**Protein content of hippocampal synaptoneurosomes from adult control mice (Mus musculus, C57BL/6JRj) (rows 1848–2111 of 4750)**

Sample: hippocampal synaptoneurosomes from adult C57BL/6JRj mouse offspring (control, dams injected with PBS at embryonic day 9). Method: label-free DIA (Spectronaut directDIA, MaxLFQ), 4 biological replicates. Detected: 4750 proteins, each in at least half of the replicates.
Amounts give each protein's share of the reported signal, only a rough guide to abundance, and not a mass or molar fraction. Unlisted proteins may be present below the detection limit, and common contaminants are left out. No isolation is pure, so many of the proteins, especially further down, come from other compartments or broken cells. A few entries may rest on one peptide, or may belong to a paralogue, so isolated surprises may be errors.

1848. Cars1 (Cysteine--tRNA ligase, cytoplasmic) [Q9ER72] — 60 ppm
1849. Brk1 (Protein BRICK1) [Q91VR8] — 60 ppm
1850. Tmem19 (Transmembrane protein 19) [Q91W52] — 60 ppm
1851. Tom1l2 (TOM1-like protein 2) [Q5SRX1] — 60 ppm
1852. Tmem63b (Mechanosensitive cation channel TMEM63B) [Q3TWI9] — 60 ppm
1853. Dst (Dystonin) [Q91ZU6] — 60 ppm
1854. Daam1 (Disheveled-associated activator of morphogenesis 1) [Q8BPM0] — 60 ppm
1855. Cspg4 (Chondroitin sulfate proteoglycan 4) [Q8VHY0] — 60 ppm
1856. Creld1 (Protein disulfide isomerase Creld1) [Q91XD7] — 60 ppm
1857. Rer1 (Protein RER1) [Q9CQU3] — 60 ppm
1858. Eif5a (Eukaryotic translation initiation factor 5A-1) [P63242] — 60 ppm
1859. Gsn (Gelsolin) [P13020] — 60 ppm
1860. Opalin (Opalin) [Q7M750] — 60 ppm
1861. Ufl1 (E3 UFM1-protein ligase 1) [Q8CCJ3] — 60 ppm
1862. Ptpn9 (Tyrosine-protein phosphatase non-receptor type 9) [O35239] — 60 ppm
1863. Pak1 (Serine/threonine-protein kinase PAK 1) [O88643] — 60 ppm
1864. Trmt112 (Multifunctional methyltransferase subunit TRM112-like protein) [Q9DCG9] — 60 ppm
1865. Fdxr (NADPH:adrenodoxin oxidoreductase, mitochondrial) [Q61578] — 60 ppm
1866. Ppt1 (Palmitoyl-protein thioesterase 1) [O88531] — 60 ppm
1867. Hars1 (Histidine--tRNA ligase, cytoplasmic) [Q61035] — 60 ppm
1868. Snx1 (Sorting nexin-1) [Q9WV80] — 60 ppm
1869. Dnajc30 (DnaJ homolog subfamily C member 30, mitochondrial) [P59041] — 60 ppm
1870. Spcs1 (Signal peptidase complex subunit 1) [Q9D958] — 59 ppm
1871. Fkbp2 (Peptidyl-prolyl cis-trans isomerase FKBP2) [P45878] — 59 ppm
1872. Klc2 (Kinesin light chain 2) [O88448] — 59 ppm
1873. Map2k7 (Dual specificity mitogen-activated protein kinase kinase 7) [Q8CE90] — 59 ppm
1874. Ankrd46 (Ankyrin repeat domain-containing protein 46) [Q8BTZ5] — 59 ppm
1875. Hp1bp3 (Heterochromatin protein 1-binding protein 3) [Q3TEA8] — 59 ppm
1876. Slc22a17 (Solute carrier family 22 member 17) [Q9D9E0] — 59 ppm
1877. Tmem121b (Transmembrane protein 121B) [Q99MX7] — 59 ppm
1878. Pip4p2 (Type 2 phosphatidylinositol 4,5-bisphosphate 4-phosphatase) [Q9CZX7] — 59 ppm
1879. Esd (S-formylglutathione hydrolase) [Q9R0P3] — 59 ppm
1880. Ubac2 (Ubiquitin-associated domain-containing protein 2) [Q8R1K1] — 59 ppm
1881. Mrps18b (Small ribosomal subunit protein mS40) [Q99N84] — 59 ppm
1882. Mrpl15 (Large ribosomal subunit protein uL15m) [Q9CPR5] — 59 ppm
1883. Slc9a6 (Sodium/hydrogen exchanger 6) [A1L3P4] — 59 ppm
1884. Rcn2 (Reticulocalbin-2) [Q8BP92] — 59 ppm
1885. Nedd8 (Ubiquitin-like protein NEDD8) [P29595] — 59 ppm
1886. Rbx1 (E3 ubiquitin-protein ligase RBX1) [P62878] — 59 ppm
1887. Calb1 (Calbindin) [P12658] — 59 ppm
1888. Sdk2 (Protein sidekick-2) [Q6V4S5] — 59 ppm
1889. Sirt5 (NAD-dependent protein deacylase sirtuin-5, mitochondrial) [Q8K2C6] — 59 ppm
1890. Gps1 (COP9 signalosome complex subunit 1) [Q99LD4] — 59 ppm
1891. Wnk2 (Serine/threonine-protein kinase WNK2) [Q3UH66] — 59 ppm
1892. Slc7a10 (Asc-type amino acid transporter 1) [P63115] — 58 ppm
1893. Rps24 (Small ribosomal subunit protein eS24) [P62849] — 58 ppm
1894. Lamtor1 (Ragulator complex protein LAMTOR1) [Q9CQ22] — 58 ppm
1895. Mrpl41 (Large ribosomal subunit protein mL41) [Q9CQN7] — 58 ppm
1896. Atg16l1 (Autophagy-related protein 16-1) [Q8C0J2] — 58 ppm
1897. Ubl3 (Ubiquitin-like protein 3) [Q9Z2M6] — 58 ppm
1898. Acsl5 (Long-chain-fatty-acid--CoA ligase 5) [Q8JZR0] — 58 ppm
1899. Gabra5 (Gamma-aminobutyric acid receptor subunit alpha-5) [Q8BHJ7] — 58 ppm
1900. Ppif (Peptidyl-prolyl cis-trans isomerase F, mitochondrial) [Q99KR7] — 58 ppm
1901. Myo6 (Unconventional myosin-VI) [Q64331] — 58 ppm
1902. Aldh9a1 (4-trimethylaminobutyraldehyde dehydrogenase) [Q9JLJ2] — 58 ppm
1903. Slc6a4 (Sodium-dependent serotonin transporter) [Q60857] — 58 ppm
1904. Atat1 (Alpha-tubulin N-acetyltransferase 1) [Q8K341] — 58 ppm
1905. Ube2d3 (Ubiquitin-conjugating enzyme E2 D3) [P61079] — 58 ppm
1906. Cystm1 (Cysteine-rich and transmembrane domain-containing protein 1) [Q8K353] — 58 ppm
1907. Mtpn (Myotrophin) [P62774] — 58 ppm
1908. Atl2 (Atlastin-2) [Q6PA06] — 58 ppm
1909. Nf1 (Neurofibromin) [Q04690] — 57 ppm
1910. Copg2 (Coatomer subunit gamma-2) [Q9QXK3] — 57 ppm
1911. Mlc1 (Membrane protein MLC1) [Q8VHK5] — 57 ppm
1912. Psap (Prosaposin) [Q61207] — 57 ppm
1913. Bcap31 (B-cell receptor-associated protein 31) [Q61335] — 57 ppm
1914. Nos1 (Nitric oxide synthase 1) [Q9Z0J4] — 57 ppm
1915. Pfdn1 (Prefoldin subunit 1) [Q9CWM4] — 57 ppm
1916. Atxn10 (Ataxin-10) [P28658] — 57 ppm
1917. Vps4b (Vacuolar protein sorting-associated protein 4B) [P46467] — 57 ppm
1918. Bmpr2 (Bone morphogenetic protein receptor type-2) [O35607] — 57 ppm
1919. Oga (Protein O-GlcNAcase) [Q9EQQ9] — 57 ppm
1920. Prkaa1 (5'-AMP-activated protein kinase catalytic subunit alpha-1) [Q5EG47] — 57 ppm
1921. Map1s (Microtubule-associated protein 1S) [Q8C052] — 57 ppm
1922. Sik3 (Serine/threonine-protein kinase SIK3) [Q6P4S6] — 57 ppm
1923. Emb (Embigin) [P21995] — 57 ppm
1924. Nono (Non-POU domain-containing octamer-binding protein) [Q99K48] — 57 ppm
1925. Gsta4 (Glutathione S-transferase A4) [P24472] — 57 ppm
1926. Pgbd5 (PiggyBac transposable element-derived protein 5) [D3YZI9] — 57 ppm
1927. Clmn (Calmin) [Q8C5W0] — 57 ppm
1928. Cpne5 (Copine-5) [Q8JZW4] — 57 ppm
1929. Apod (Apolipoprotein D) [P51910] — 57 ppm
1930. Pycr2 (Pyrroline-5-carboxylate reductase 2) [Q922Q4] — 56 ppm
1931. Mios (GATOR2 complex protein MIOS) [Q8VE19] — 56 ppm
1932. Scn8a (Sodium channel protein type 8 subunit alpha) [Q9WTU3] — 56 ppm
1933. Arhgap44 (Rho GTPase-activating protein 44) [Q5SSM3] — 56 ppm
1934. Igfbp4 (Insulin-like growth factor-binding protein 4) [P47879] — 56 ppm
1935. Fkbp4 (Peptidyl-prolyl cis-trans isomerase FKBP4) [P30416] — 56 ppm
1936. Ecsit (Evolutionarily conserved signaling intermediate in Toll pathway, mitochondrial) [Q9QZH6] — 56 ppm
1937. Dhx30 (ATP-dependent RNA helicase DHX30) [Q99PU8] — 56 ppm
1938. Pfn1 (Profilin-1) [P62962] — 56 ppm
1939. Vkorc1 (Vitamin K epoxide reductase complex subunit 1) [Q9CRC0] — 56 ppm
1940. Psma5 (Proteasome subunit alpha type-5) [Q9Z2U1] — 56 ppm
1941. Cacnb3 (Voltage-dependent L-type calcium channel subunit beta-3) [P54285] — 56 ppm
1942. Bcar1 (Breast cancer anti-estrogen resistance protein 1) [Q61140] — 56 ppm
1943. Plekha6 (Pleckstrin homology domain-containing family A member 6) [Q7TQG1] — 55 ppm
1944. Abcf2 (ATP-binding cassette sub-family F member 2) [Q99LE6] — 55 ppm
1945. Hook3 (Protein Hook homolog 3) [Q8BUK6] — 55 ppm
1946. Pex14 (Peroxisomal membrane protein PEX14) [Q9R0A0] — 55 ppm
1947. Cacng2 (Voltage-dependent calcium channel gamma-2 subunit) [O88602] — 55 ppm
1948. Kars1 (Lysine--tRNA ligase) [Q99MN1] — 55 ppm
1949. Cchcr1 (Coiled-coil alpha-helical rod protein 1) [Q8K2I2] — 55 ppm
1950. Ndufaf5 (Arginine-hydroxylase NDUFAF5, mitochondrial) [A2APY7] — 55 ppm
1951. Slc44a1 (Choline transporter-like protein 1) [Q6X893] — 55 ppm
1952. Grip1 (Glutamate receptor-interacting protein 1) [Q925T6] — 55 ppm
1953. Kcnab1 (Voltage-gated potassium channel subunit beta-1) [P63143] — 55 ppm
1954. Lrp1b (Low-density lipoprotein receptor-related protein 1B) [Q9JI18] — 55 ppm
1955. Csde1 (Cold shock domain-containing protein E1) [Q91W50] — 55 ppm
1956. Slc25a36 (Solute carrier family 25 member 36) [Q922G0] — 55 ppm
1957. Rab2b (Ras-related protein Rab-2B) [P59279] — 55 ppm
1958. Dpm3 (Dolichol-phosphate mannosyltransferase subunit 3) [Q9D1Q4] — 55 ppm
1959. Elmo1 (Engulfment and cell motility protein 1) [Q8BPU7] — 55 ppm
1960. Wbp2 (WW domain-binding protein 2) [P97765] — 55 ppm
1961. Pcmt1 (Protein-L-isoaspartate(D-aspartate) O-methyltransferase) [P23506] — 55 ppm
1962. Plscr3 (Phospholipid scramblase 3) [Q9JIZ9] — 55 ppm
1963. Irgq (Immunity-related GTPase family Q protein) [Q8VIM9] — 55 ppm
1964. Coro1b (Coronin-1B) [Q9WUM3] — 55 ppm
1965. Nrp1 (Neuropilin-1) [P97333] — 55 ppm
1966. Lmtk3 (Serine/threonine-protein kinase LMTK3) [Q5XJV6] — 55 ppm
1967. Mrps16 (Small ribosomal subunit protein bS16m) [Q9CPX7] — 55 ppm
1968. Pon3 (Serum paraoxonase/lactonase 3) [Q62087] — 55 ppm
1969. Ctsb (Cathepsin B) [P10605] — 55 ppm
1970. Myadm (Myeloid-associated differentiation marker) [O35682] — 55 ppm
1971. Psma3 (Proteasome subunit alpha type-3) [O70435] — 54 ppm
1972. Srgap2 (SLIT-ROBO Rho GTPase-activating protein 2) [Q91Z67] — 54 ppm
1973. Eipr1 (EARP and GARP complex-interacting protein 1) [Q8K0G5] — 54 ppm
1974. Chmp2a (Charged multivesicular body protein 2a) [Q9DB34] — 54 ppm
1975. Psmb4 (Proteasome subunit beta type-4) [P99026] — 54 ppm
1976. Pitpna (Phosphatidylinositol transfer protein alpha isoform) [P53810] — 54 ppm
1977. Taok1 (Serine/threonine-protein kinase TAO1) [Q5F2E8] — 54 ppm
1978. Yars2 (Tyrosine--tRNA ligase, mitochondrial) [Q8BYL4] — 54 ppm
1979. Nwd2 (NACHT and WD repeat domain-containing protein 2) [Q6P5U7] — 54 ppm
1980. Slc23a2 (Solute carrier family 23 member 2) [Q9EPR4] — 54 ppm
1981. Extl2 (Exostosin-like 2) [Q9ES89] — 54 ppm
1982. Hsdl2 (Hydroxysteroid dehydrogenase-like protein 2) [Q2TPA8] — 54 ppm
1983. Epn2 (Epsin-2) [Q8CHU3] — 54 ppm
1984. Slc29a2 (Equilibrative nucleoside transporter 2) [Q61672] — 54 ppm
1985. Rnf11 (RING finger protein 11) [Q9QYK7] — 54 ppm
1986. Tnpo2 (Transportin-2) [Q99LG2] — 54 ppm
1987. Cdc37 (Hsp90 co-chaperone Cdc37) [Q61081] — 54 ppm
1988. Trp53i11 (Tumor protein p53-inducible protein 11) [Q4QQM4] — 54 ppm
1989. Hexa (Beta-hexosaminidase subunit alpha) [P29416] — 54 ppm
1990. Ube2l3 (Ubiquitin-conjugating enzyme E2 L3) [P68037] — 54 ppm
1991. Spock2 (Testican-2) [Q9ER58] — 54 ppm
1992. Ppp5c (Serine/threonine-protein phosphatase 5) [Q60676] — 54 ppm
1993. Tenm2 (Teneurin-2) [Q9WTS5] — 54 ppm
1994. Pcdh19 (Protocadherin-19) [Q80TF3] — 54 ppm
1995. Esyt2 (Extended synaptotagmin-2) [Q3TZZ7] — 54 ppm
1996. Cyria (CYFIP-related Rac1 interactor A) [Q8BHZ0] — 54 ppm
1997. Fbxl16 (F-box/LRR-repeat protein 16) [A2RT62] — 53 ppm
1998. Ankrd63 (Ankyrin repeat domain-containing protein 63) [A2ARS0] — 53 ppm
1999. Syt17 (Synaptotagmin-17) [Q920M7] — 53 ppm
2000. Adgrb3 (Adhesion G protein-coupled receptor B3) [Q80ZF8] — 53 ppm
2001. Bckdhb (2-oxoisovalerate dehydrogenase subunit beta, mitochondrial) [Q6P3A8] — 53 ppm
2002. Ubr4 (E3 ubiquitin-protein ligase UBR4) [A2AN08] — 53 ppm
2003. Rab31 (Ras-related protein Rab-31) [Q921E2] — 53 ppm
2004. Pisd (Phosphatidylserine decarboxylase proenzyme, mitochondrial) [Q8BSF4] — 53 ppm
2005. Ssbp1 (Single-stranded DNA-binding protein, mitochondrial) [Q9CYR0] — 53 ppm
2006. Fkbp1b (Peptidyl-prolyl cis-trans isomerase FKBP1B) [Q9Z2I2] — 53 ppm
2007. Trim46 (Tripartite motif-containing protein 46) [Q7TNM2] — 53 ppm
2008. Cox7a2l (Cytochrome c oxidase subunit 7A2-like, mitochondrial) [Q61387] — 53 ppm
2009. Chgb (Secretogranin-1) [P16014] — 53 ppm
2010. Mapre1 (Microtubule-associated protein RP/EB family member 1) [Q61166] — 53 ppm
2011. Septin2 (Septin-2) [P42208] — 53 ppm
2012. Mrps23 (Small ribosomal subunit protein mS23) [Q8VE22] — 53 ppm
2013. Shisa9 (Protein shisa-9) [Q9CZN4] — 53 ppm
2014. Stx16 (Syntaxin-16) [Q8BVI5] — 53 ppm
2015. Hnrnpdl (Heterogeneous nuclear ribonucleoprotein D-like) [Q9Z130] — 53 ppm
2016. Erp44 (Endoplasmic reticulum resident protein 44) [Q9D1Q6] — 53 ppm
2017. Dpp3 (Dipeptidyl peptidase 3) [Q99KK7] — 53 ppm
2018. Bag5 (BAG family molecular chaperone regulator 5) [Q8CI32] — 53 ppm
2019. Arf3/Arf1 (ADP-ribosylation factor 3) [P61205] — 53 ppm
2020. Cnih2 (Protein cornichon homolog 2) [O35089] — 53 ppm
2021. Camsap2 (Calmodulin-regulated spectrin-associated protein 2) [Q8C1B1] — 53 ppm
2022. Eml2 (Echinoderm microtubule-associated protein-like 2) [Q7TNG5] — 53 ppm
2023. Exoc3 (Exocyst complex component 3) [Q6KAR6] — 53 ppm
2024. Phaf1 (Phagosome assembly factor 1) [Q922R1] — 53 ppm
2025. Ssr3 (Translocon-associated protein subunit gamma) [Q9DCF9] — 53 ppm
2026. Tmem109 (Voltage-gated monoatomic cation channel TMEM109) [Q3UBX0] — 53 ppm
2027. Slmap (Sarcolemmal membrane-associated protein) [Q3URD3] — 53 ppm
2028. Eef1b (Elongation factor 1-beta) [O70251] — 53 ppm
2029. Aspa (Aspartoacylase) [Q8R3P0] — 53 ppm
2030. Avl9 (Late secretory pathway protein AVL9 homolog) [Q80U56] — 53 ppm
2031. Arpc5 (Actin-related protein 2/3 complex subunit 5) [Q9CPW4] — 53 ppm
2032. Enpp6 (Glycerophosphocholine cholinephosphodiesterase ENPP6) [Q8BGN3] — 53 ppm
2033. Oxsr1 (Serine/threonine-protein kinase OSR1) [Q6P9R2] — 53 ppm
2034. Vps16 (Vacuolar protein sorting-associated protein 16 homolog) [Q920Q4] — 53 ppm
2035. Gstm7 (Glutathione S-transferase Mu 7) [Q80W21] — 52 ppm
2036. Mrpl39 (Large ribosomal subunit protein mL39) [Q9JKF7] — 52 ppm
2037. Tceal3 (Transcription elongation factor A protein-like 3) [Q8R0A5] — 52 ppm
2038. Gpx1 (Glutathione peroxidase 1) [P11352] — 52 ppm
2039. Cacna2d3 (Voltage-dependent calcium channel subunit alpha-2/delta-3) [Q9Z1L5] — 52 ppm
2040. C1qtnf4 (Complement C1q tumor necrosis factor-related protein 4) [Q8R066] — 52 ppm
2041. Cox7a1 (Cytochrome c oxidase subunit 7A1, mitochondrial) [P56392] — 52 ppm
2042. Prkag2 (5'-AMP-activated protein kinase subunit gamma-2) [Q91WG5] — 52 ppm
2043. Ado (2-aminoethanethiol dioxygenase) [Q6PDY2] — 52 ppm
2044. Elmod1 (ELMO domain-containing protein 1) [Q3V1U8] — 52 ppm
2045. Mtx2 (Metaxin-2) [O88441] — 52 ppm
2046. Efnb3 (Ephrin-B3) [O35393] — 52 ppm
2047. Hibch (3-hydroxyisobutyryl-CoA hydrolase, mitochondrial) [Q8QZS1] — 52 ppm
2048. Edil3 (EGF-like repeat and discoidin I-like domain-containing protein 3) [O35474] — 52 ppm
2049. Eif3i (Eukaryotic translation initiation factor 3 subunit I) [Q9QZD9] — 52 ppm
2050. Chp1 (Calcineurin B homologous protein 1) [P61022] — 52 ppm
2051. Usp7 (Ubiquitin carboxyl-terminal hydrolase 7) [Q6A4J8] — 52 ppm
2052. Aplp1 (Amyloid beta precursor like protein 1) [Q03157] — 52 ppm
2053. Lta4h (Leukotriene A-4 hydrolase) [P24527] — 52 ppm
2054. Sqstm1 (Sequestosome-1) [Q64337] — 52 ppm
2055. Tm9sf4 (Transmembrane 9 superfamily member 4) [Q8BH24] — 52 ppm
2056. Eif4g3 (Eukaryotic translation initiation factor 4 gamma 3) [Q80XI3] — 52 ppm
2057. Trappc10 (Trafficking protein particle complex subunit 10) [Q3TLI0] — 52 ppm
2058. Strn3 (Striatin-3) [Q9ERG2] — 52 ppm
2059. Sarm1 (NAD(+) hydrolase SARM1) [Q6PDS3] — 52 ppm
2060. Maip1 (m-AAA protease-interacting protein 1, mitochondrial) [Q8BHE8] — 52 ppm
2061. Copg1 (Coatomer subunit gamma-1) [Q9QZE5] — 51 ppm
2062. Tpt1 (Translationally-controlled tumor protein) [P63028] — 51 ppm
2063. Slc35b2 (Adenosine 3'-phospho 5'-phosphosulfate transporter 1) [Q91ZN5] — 51 ppm
2064. Dock7 (Dedicator of cytokinesis protein 7) [Q8R1A4] — 51 ppm
2065. Hax1 (HCLS1-associated protein X-1) [O35387] — 51 ppm
2066. Plxnc1 (Plexin-C1) [Q9QZC2] — 51 ppm
2067. Capn2 (Calpain-2 catalytic subunit) [O08529] — 51 ppm
2068. Ap3s2 (AP-3 complex subunit sigma-2) [Q8BSZ2] — 51 ppm
2069. Tmed5 (Transmembrane emp24 domain-containing protein 5) [Q9CXE7] — 51 ppm
2070. Ndel1 (Nuclear distribution protein nudE-like 1) [Q9ERR1] — 51 ppm
2071. Eef1a1 (Elongation factor 1-alpha 1) [P10126] — 51 ppm
2072. Crat (Carnitine O-acetyltransferase) [P47934] — 51 ppm
2073. RTRAF (RNA transcription, translation and transport factor protein) [Q9CQE8] — 51 ppm
2074. Wdr13 (WD repeat-containing protein 13) [Q91V09] — 51 ppm
2075. Aimp1 (Aminoacyl tRNA synthase complex-interacting multifunctional protein 1) [P31230] — 51 ppm
2076. Nedd4l (E3 ubiquitin-protein ligase NEDD4-like) [Q8CFI0] — 51 ppm
2077. Gart (Trifunctional purine biosynthetic protein adenosine-3) [Q64737] — 51 ppm
2078. Sparcl1 (SPARC-like protein 1) [P70663] — 51 ppm
2079. Hadh (Hydroxyacyl-coenzyme A dehydrogenase, mitochondrial) [Q61425] — 51 ppm
2080. Hacd2 (Very-long-chain (3R)-3-hydroxyacyl-CoA dehydratase 2) [Q9D3B1] — 51 ppm
2081. Rab27a (Ras-related protein Rab-27A) [Q9ERI2] — 50 ppm
2082. Pbxip1 (Pre-B-cell leukemia transcription factor-interacting protein 1) [Q3TVI8] — 50 ppm
2083. Tmod1 (Tropomodulin-1) [P49813] — 50 ppm
2084. Ufd1 (Ubiquitin recognition factor in ER-associated degradation protein 1) [P70362] — 50 ppm
2085. Pnpt1 (Polyribonucleotide nucleotidyltransferase 1, mitochondrial) [Q8K1R3] — 50 ppm
2086. Eml1 (Echinoderm microtubule-associated protein-like 1) [Q05BC3] — 50 ppm
2087. Cuta (Protein CutA) [Q9CQ89] — 50 ppm
2088. Rmdn1 (Regulator of microtubule dynamics protein 1) [Q9DCV4] — 50 ppm
2089. Pdpr (Pyruvate dehydrogenase phosphatase regulatory subunit, mitochondrial) [Q7TSQ8] — 50 ppm
2090. Use1 (Vesicle transport protein USE1) [Q9CQ56] — 50 ppm
2091. Inpp5k (Inositol polyphosphate 5-phosphatase K) [Q8C5L6] — 50 ppm
2092. Tmem205 (Transmembrane protein 205) [Q91XE8] — 50 ppm
2093. Rims2 (Regulating synaptic membrane exocytosis protein 2) [Q9EQZ7] — 50 ppm
2094. Snap29 (Synaptosomal-associated protein 29) [Q9ERB0] — 50 ppm
2095. Lrrc8c (Volume-regulated anion channel subunit LRRC8C) [Q8R502] — 50 ppm
2096. Gfod1 (Glucose-fructose oxidoreductase domain-containing protein 1) [Q3UHD2] — 50 ppm
2097. Vps18 (Vacuolar protein sorting-associated protein 18 homolog) [Q8R307] — 50 ppm
2098. Psma4 (Proteasome subunit alpha type-4) [Q9R1P0] — 50 ppm
2099. Mtcl1 (Microtubule cross-linking factor 1) [Q3UHU5] — 50 ppm
2100. Dcakd (Dephospho-CoA kinase domain-containing protein) [Q8BHC4] — 50 ppm
2101. Stxbp3 (Syntaxin-binding protein 3) [Q60770] — 49 ppm
2102. Gng13 (Guanine nucleotide-binding protein G(I)/G(S)/G(O) subunit gamma-13) [Q9JMF3] — 49 ppm
2103. Tmco1 (Calcium load-activated calcium channel) [Q921L3] — 49 ppm
2104. Mrtfb (Myocardin-related transcription factor B) [P59759] — 49 ppm
2105. Dap3 (Small ribosomal subunit protein mS29) [Q9ER88] — 49 ppm
2106. Adcy8 (Adenylate cyclase type 8) [P97490] — 49 ppm
2107. Sipa1l3 (Signal-induced proliferation-associated 1-like protein 3) [G3X9J0] — 49 ppm
2108. Gmfb (Glia maturation factor beta) [Q9CQI3] — 49 ppm
2109. Cst3 (Cystatin-C) [P21460] — 49 ppm
2110. Acp6 (Lysophosphatidic acid phosphatase type 6) [Q8BP40] — 49 ppm
2111. Tnfrsf21 (Tumor necrosis factor receptor superfamily member 21) [Q9EPU5] — 49 ppm